CAR 20:3

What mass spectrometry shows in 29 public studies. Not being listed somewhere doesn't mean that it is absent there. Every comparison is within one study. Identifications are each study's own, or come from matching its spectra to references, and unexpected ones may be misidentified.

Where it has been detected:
blood plasma (Mus musculus): 4 studies
blood plasma (Homo sapiens): 3 studies
blood serum (Homo sapiens): 3 studies
liver (Mus musculus): 3 studies
skeletal muscle (Mus musculus): 2 studies
skeletal muscle (Danio rerio): 1 study
glioma neurospheres (Homo sapiens): 1 study
blood (Homo sapiens): 1 study
adrenal gland (Mus musculus): 1 study
eye (Mus musculus): 1 study
testis (Mus musculus): 1 study
brain (Mus musculus): 1 study
CD8 T cells (Mus musculus): 1 study
soleus muscle (Mus musculus): 1 study
blood serum (Mus musculus): 1 study
epididymal adipose tissue (Mus musculus): 1 study
cerebral cortex (Mus musculus): 1 study
feces (Mus musculus): 1 study
retina (Mus musculus): 1 study
intestinal epithelial cells (Mus musculus): 1 study
lung (Mus musculus): 1 study
heart (Mus musculus): 1 study
liver tumor (Mus musculus): 1 study
intestine (Rattus norvegicus): 1 study
hippocampus (Rattus norvegicus): 1 study
liver (Rattus norvegicus): 1 study

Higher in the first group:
graft-versus-host disease vs control — CD8 T cells purified from mice 7 days after bone marrow transplantation — 3.4-fold (n=3)
IDH1 knockdown vs no knockdown — glioma tumor neurospheres grown in culture — 3-fold (n=5)
treated diabetic vs untreated diabetic — soleus muscle of mice — 2.5-fold (n=5)
dnPI3K transgene (heterozygous) vs non-transgenic, males — ventricles of approximately 20-week-old male FVB/N mice — 2-fold (n=10)

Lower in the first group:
caloric restriction vs no restriction — blood plasma of LDLR-/- mice fed a high-fat high-sucrose diet — 1.9-fold (n=5)
night (ZT17) vs day (ZT5) in db/m mice — EDTA blood plasma of 10-month-old male db/m mice — 3.7-fold (n=3)
Plasmodium falciparum malaria vs before infection — serum of children — 1.6-fold (n=99)
Fads2 knockout vs wild type — eye of 8-10 week old male C57BL/6J mice — 1.8-fold (n=3)